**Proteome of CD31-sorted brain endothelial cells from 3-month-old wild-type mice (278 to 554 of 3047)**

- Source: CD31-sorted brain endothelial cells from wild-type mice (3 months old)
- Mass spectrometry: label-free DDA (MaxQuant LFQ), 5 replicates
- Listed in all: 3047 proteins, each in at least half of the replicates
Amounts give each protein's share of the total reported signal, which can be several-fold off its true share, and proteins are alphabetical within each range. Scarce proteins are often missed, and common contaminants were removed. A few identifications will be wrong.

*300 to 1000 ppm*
gene	protein_name
Abcc4	ATP-binding cassette sub-family C member 4
Acaa1a	3-ketoacyl-CoA thiolase A, peroxisomal
Acad9	Complex I assembly factor ACAD9, mitochondrial
Acads	Short-chain specific acyl-CoA dehydrogenase, mitochondrial
Acadsb	Short/branched chain specific acyl-CoA dehydrogenase, mitochondrial
Acsf2	Medium-chain acyl-CoA ligase ACSF2, mitochondrial
Acsl6	Long-chain-fatty-acid--CoA ligase 6
Adh5	Alcohol dehydrogenase class-3
Ahcy	Adenosylhomocysteinase
Ahcyl2	Putative adenosylhomocysteinase 3
Akr1b1	Aldo-keto reductase family 1 member B1
Aldh9a1	4-trimethylaminobutyraldehyde dehydrogenase
Anp32a	Acidic leucine-rich nuclear phosphoprotein 32 family member A
Anxa2	Annexin A2
Anxa6	Annexin A6
Anxa7	Annexin A7
Ap1b1	AP-1 complex subunit beta-1
Ap2a2	AP-2 complex subunit alpha-2
Ap2b1	AP-2 complex subunit beta
Ap2m1	AP-2 complex subunit mu
Arcn1	Coatomer subunit delta
Arglu1	Arginine and glutamate-rich protein 1
Asah1	Acid ceramidase
Atl3	Atlastin-3
Atp1a3	Sodium/potassium-transporting ATPase subunit alpha-3
Atp1b2	Sodium/potassium-transporting ATPase subunit beta-2
Atp5f1d	ATP synthase F(1) complex subunit delta, mitochondrial
Atp5mf	ATP synthase F(0) complex subunit f, mitochondrial
Atp5mg	ATP synthase F(0) complex subunit g, mitochondrial
Atp5mk	ATP synthase F(0) complex subunit k, mitochondrial
Atp5pf	ATP synthase peripheral stalk subunit F6, mitochondrial
Bcap31	B-cell receptor-associated protein 31
Bdh1	D-beta-hydroxybutyrate dehydrogenase, mitochondrial
Ca4	Carbonic anhydrase 4
Cand1	Cullin-associated NEDD8-dissociated protein 1
Capns1	Calpain small subunit 1
Capzb	F-actin-capping protein subunit beta
Cat	Catalase
Cbr1	Carbonyl reductase [NADPH] 1
Cct2	T-complex protein 1 subunit beta
Cct3	T-complex protein 1 subunit gamma
Cct4	T-complex protein 1 subunit delta
Cct5	T-complex protein 1 subunit epsilon
Cct6a	T-complex protein 1 subunit zeta
Cct7	T-complex protein 1 subunit eta
Cct8	T-complex protein 1 subunit theta
Cd151	CD151 antigen
Cds2	Phosphatidate cytidylyltransferase 2
Chchd3	MICOS complex subunit Mic19
Ckap4	Cytoskeleton-associated protein 4
Clic1	Chloride intracellular channel protein 1
Cltb	Clathrin light chain B
Cmpk2	UMP-CMP kinase 2, mitochondrial
Cndp2	Cytosolic non-specific dipeptidase
Cobll1	Cordon-bleu protein-like 1
Copa	Coatomer subunit alpha
Copb1	Coatomer subunit beta
Cox6a1	Cytochrome c oxidase subunit 6A1, mitochondrial
Cpt1a	Carnitine O-palmitoyltransferase 1, liver isoform
Cpt2	Carnitine O-palmitoyltransferase 2, mitochondrial
Crip1	Cysteine-rich protein 1
Cse1l	Exportin-2
Ctnna1	Catenin alpha-1
Ctnnd1	Catenin delta-1
Ctsb	Cathepsin B
Cttn	Src substrate cortactin
Cyb5a	Cytochrome b5
Cyb5b	Cytochrome b5 type B
Cycs	Cytochrome c, somatic
Ddost	Dolichyl-diphosphooligosaccharide--protein glycosyltransferase 48 kDa subunit
Ddx5	Probable ATP-dependent RNA helicase DDX5
Decr1	2,4-dienoyl-CoA reductase [(3E)-enoyl-CoA-producing], mitochondrial
Dnaja1	DnaJ homolog subfamily A member 1
Eef1d	Elongation factor 1-delta
Eef1g	Elongation factor 1-gamma
Ehd4	EH domain-containing protein 4
Eif5a/Eif5a2	Eukaryotic translation initiation factor 5A-1
Elavl1	ELAV-like protein 1
Erlin2	Erlin-2
Erp44	Endoplasmic reticulum resident protein 44
Esam	Endothelial cell-selective adhesion molecule
Fermt2	Fermitin family homolog 2
Gatm	Glycine amidinotransferase, mitochondrial
Gdi1	Rab GDP dissociation inhibitor alpha
Glg1	Golgi apparatus protein 1
Glod4	Glyoxalase domain-containing protein 4
Gnb2	Guanine nucleotide-binding protein G(I)/G(S)/G(T) subunit beta-2
Got1	Aspartate aminotransferase, cytoplasmic
Grn	Progranulin
Gsn	Gelsolin
Gstk1	Glutathione S-transferase kappa 1
H1-5	Histone H1.5
Hdgf	Hepatoma-derived growth factor
Hdlbp	Vigilin
Hibch	3-hydroxyisobutyryl-CoA hydrolase, mitochondrial
Hint1	Adenosine 5'-monophosphoramidase HINT1
Hint2	Adenosine 5'-monophosphoramidase HINT2
Hnrnpc	Heterogeneous nuclear ribonucleoproteins C1/C2
Hnrnpf	Heterogeneous nuclear ribonucleoprotein F
Hnrnpm	Heterogeneous nuclear ribonucleoprotein M
Hnrnpul2	Heterogeneous nuclear ribonucleoprotein U-like protein 2
Hprt1	Hypoxanthine-guanine phosphoribosyltransferase
Hsd17b10	3-hydroxyacyl-CoA dehydrogenase type-2
Hsd17b11	Estradiol 17-beta-dehydrogenase 11
Hsd17b4	Peroxisomal multifunctional enzyme type 2
Hspa4	Heat shock 70 kDa protein 4
Iars2	Isoleucine--tRNA ligase, mitochondrial
Idh1	Isocitrate dehydrogenase [NADP] cytoplasmic
Idh3g	Isocitrate dehydrogenase [NAD] subunit gamma 1, mitochondrial
Ilk	Scaffold protein ILK
Isoc2a	Isochorismatase domain-containing protein 2A
Isyna1	Inositol-3-phosphate synthase 1
Kcnj13	Inward rectifier potassium channel 13
Khsrp	Far upstream element-binding protein 2
Kif5b	Kinesin-1 heavy chain
Kpnb1	Importin subunit beta-1
Krt8	Keratin, type II cytoskeletal 8
Ktn1	Kinectin
Lamb2	Laminin subunit beta-2
Lasp1	LIM and SH3 domain protein 1
Lbr	Delta(14)-sterol reductase LBR
Lgals1	Galectin-1
Lmnb2	Lamin-B2
Lonp1	Lon protease homolog, mitochondrial
Lrp1	Prolow-density lipoprotein receptor-related protein 1
Lrpap1	Alpha-2-macroglobulin receptor-associated protein
Lrpprc	Leucine-rich PPR motif-containing protein, mitochondrial
Ly6c1/Ly6c2	Lymphocyte antigen 6C1
M6pr	Cation-dependent mannose-6-phosphate receptor
Macf1	Microtubule-actin cross-linking factor 1, isoforms 1/2/3/4
Matr3	Matrin-3
Mccc2	Methylcrotonoyl-CoA carboxylase beta chain, mitochondrial
Me2	NAD-dependent malic enzyme, mitochondrial
Mif	Macrophage migration inhibitory factor
Mmut	Methylmalonyl-CoA mutase, mitochondrial
Mpc2	Mitochondrial pyruvate carrier 2
Mt3	Metallothionein-3
Mtarc2	Mitochondrial amidoxime reducing component 2
Mtch2	Mitochondrial carrier homolog 2
Mtdh	Protein LYRIC
Mthfd1	C-1-tetrahydrofolate synthase, cytoplasmic
Mylk	Myosin light chain kinase, smooth muscle
Myof	Myoferlin
Nampt	Nicotinamide phosphoribosyltransferase
Ndrg1	Protein NDRG1
Ndufa10	NADH dehydrogenase [ubiquinone] 1 alpha subcomplex subunit 10, mitochondrial
Ndufa2	NADH dehydrogenase [ubiquinone] 1 alpha subcomplex subunit 2
Ndufa4	Cytochrome c oxidase subunit NDUFA4
Ndufa6	NADH dehydrogenase [ubiquinone] 1 alpha subcomplex subunit 6
Ndufa8	NADH dehydrogenase [ubiquinone] 1 alpha subcomplex subunit 8
Ndufa9	NADH dehydrogenase [ubiquinone] 1 alpha subcomplex subunit 9, mitochondrial
Ndufb10	NADH dehydrogenase [ubiquinone] 1 beta subcomplex subunit 10
Ndufb4	NADH dehydrogenase [ubiquinone] 1 beta subcomplex subunit 4
Ndufs2	NADH dehydrogenase [ubiquinone] iron-sulfur protein 2, mitochondrial
Ndufs6	NADH dehydrogenase [ubiquinone] iron-sulfur protein 6, mitochondrial
Ndufs8	NADH dehydrogenase [ubiquinone] iron-sulfur protein 8, mitochondrial
Ndufv2	NADH dehydrogenase [ubiquinone] flavoprotein 2, mitochondrial
Nes	Nestin
Niban2	Protein Niban 2
Nme2	Nucleoside diphosphate kinase B
Nomo1	BOS complex subunit NOMO1
Nono	Non-POU domain-containing octamer-binding protein
Npepps	Puromycin-sensitive aminopeptidase
Nsf	Vesicle-fusing ATPase
Nucb1	Nucleobindin-1
Oat	Ornithine aminotransferase, mitochondrial
Opa1	Dynamin-like GTPase OPA1, mitochondrial
Pakap	PALM2-AKAP2 fusion protein
Pcbp1	Poly(rC)-binding protein 1
Pcp4l1	Purkinje cell protein 4-like protein 1
Pdcd6ip	Programmed cell death 6-interacting protein
Pdlim5	PDZ and LIM domain protein 5
Podxl	Podocalyxin
Por	NADPH--cytochrome P450 reductase
Ppp1r1b	Protein phosphatase 1 regulatory subunit 1B
Ppp2r1a	Serine/threonine-protein phosphatase 2A 65 kDa regulatory subunit A alpha isoform
Prdx4	Peroxiredoxin-4
Prkcsh	Glucosidase 2 subunit beta
Prxl2a	Peroxiredoxin-like 2A
Psap	Prosaposin
Psma1	Proteasome subunit alpha type-1
Psme1	Proteasome activator complex subunit 1
Pura	Transcriptional activator protein Pur-alpha
Pxn	Paxillin
Pygb	Glycogen phosphorylase, brain form
Rab1a	Ras-related protein Rab-1A
Rab2a/Rab2b	Ras-related protein Rab-2A
Rab7a	Ras-related protein Rab-7a
Rac1/Rac3	Ras-related C3 botulinum toxin substrate 1
Rack1	Small ribosomal subunit protein RACK1
Rbp1	Retinol-binding protein 1
Rcn2	Reticulocalbin-2
Rdx	Radixin
Rhoa	Transforming protein RhoA
Rnh1	Ribonuclease inhibitor
Rpl10/Rpl10l	Large ribosomal subunit protein uL16
Rpl10a	Large ribosomal subunit protein uL1
Rpl11	Large ribosomal subunit protein uL5
Rpl13a	Large ribosomal subunit protein uL13
Rpl15	Large ribosomal subunit protein eL15
Rpl18	Large ribosomal subunit protein eL18
Rpl23a	Large ribosomal subunit protein uL23
Rpl26	Large ribosomal subunit protein uL24
Rpl28	Large ribosomal subunit protein eL28
Rpl31	Large ribosomal subunit protein eL31
Rpl5	Large ribosomal subunit protein uL18
Rpl7a	Large ribosomal subunit protein eL8
Rpl8	Large ribosomal subunit protein uL2
Rpl9	Large ribosomal subunit protein uL6
Rplp0	Large ribosomal subunit protein uL10
Rplp2	Large ribosomal subunit protein P2
Rpn2	Dolichyl-diphosphooligosaccharide--protein glycosyltransferase subunit 2
Rps11	Small ribosomal subunit protein uS17
Rps13	Small ribosomal subunit protein uS15
Rps14	Small ribosomal subunit protein uS11
Rps15	Small ribosomal subunit protein uS19
Rps16	Small ribosomal subunit protein uS9
Rps18	Small ribosomal subunit protein uS13
Rps19	Small ribosomal subunit protein eS19
Rps2	Small ribosomal subunit protein uS5
Rps20	Small ribosomal subunit protein uS10
Rps25	Small ribosomal subunit protein eS25
Rps27a/Uba52/Ubb/…	Ubiquitin-ribosomal protein eS31 fusion protein
Rps3	Small ribosomal subunit protein uS3
Rps5	Small ribosomal subunit protein uS7
Rps7	Small ribosomal subunit protein eS7
Rps8	Small ribosomal subunit protein eS8
Rps9	Small ribosomal subunit protein uS4
Rpsa	Small ribosomal subunit protein uS2
Rrbp1	Ribosome-binding protein 1
Rsu1	Ras suppressor protein 1
Rtn4	Reticulon-4
S100a9	Protein S100-A9
Sacm1l	Phosphatidylinositol-3-phosphatase SAC1
Sec22b	Vesicle-trafficking protein SEC22b
Sec31a	Protein transport protein Sec31A
Septin11	Septin-11
Septin9	Septin-9
Serbp1	SERPINE1 mRNA-binding protein 1
Serpinb6	Serpin B6
Sfn	14-3-3 protein sigma
Sfxn3	Sideroflexin-3
Sfxn5	Sideroflexin-5
Slc16a1	Monocarboxylate transporter 1
Slc1a2	Excitatory amino acid transporter 2
Slc25a11	Mitochondrial 2-oxoglutarate/malate carrier protein
Slc38a3	Sodium-coupled neutral amino acid transporter 3
Slc7a5	Large neutral amino acids transporter small subunit 1
Snd1	Staphylococcal nuclease domain-containing protein 1
Sorbs1	Sorbin and SH3 domain-containing protein 1
Spr	Sepiapterin reductase
Sqor	Sulfide:quinone oxidoreductase, mitochondrial
Sri	Sorcin
Srsf1	Serine/arginine-rich splicing factor 1
Srsf3	Serine/arginine-rich splicing factor 3
Stx12	Syntaxin-12
Suclg2	Succinate--CoA ligase [GDP-forming] subunit beta, mitochondrial
Tardbp	TAR DNA-binding protein 43
Tcp1	T-complex protein 1 subunit alpha
Tmed10	Transmembrane emp24 domain-containing protein 10
Tmpo	Lamina-associated polypeptide 2, isoforms alpha/zeta
Tpm1	Tropomyosin alpha-1 chain
Tpm3-rs7	Tropomyosin 3, related sequence 7
Tpp1	Tripeptidyl-peptidase 1
Tpr	Nucleoprotein TPR
Tpt1	Translationally-controlled tumor protein
Tst	Thiosulfate sulfurtransferase
Tubb5	Tubulin beta-5 chain
Txn	Thioredoxin
Uggt1	UDP-glucose:glycoprotein glucosyltransferase 1
Uqcrb	Cytochrome b-c1 complex subunit 7
Vapa	Vesicle-associated membrane protein-associated protein A
Vdac3	Non-selective voltage-gated ion channel VDAC3
Vps35	Vacuolar protein sorting-associated protein 35
Xdh	Xanthine dehydrogenase/oxidase
Ywhab	14-3-3 protein beta/alpha
Ywhah	14-3-3 protein eta